## ppp2r2a – Serine/threonine-protein phosphatase 2A 55 kDa regulatory subunit B in Xenopus tropicalis [Q5XGH9]

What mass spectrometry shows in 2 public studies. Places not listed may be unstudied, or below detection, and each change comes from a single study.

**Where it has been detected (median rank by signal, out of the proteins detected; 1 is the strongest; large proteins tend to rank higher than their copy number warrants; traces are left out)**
- toe tip with claw — no. 990 of 2100 (1 study)
- embryo — no. 1100 of 1900 (1 study)
- toe tip — no. 1300 of 2300 (1 study)

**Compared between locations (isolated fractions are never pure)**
- clawed inner toe tips vs back skin [Xenopus tropicalis]: 2.9x higher (n=3)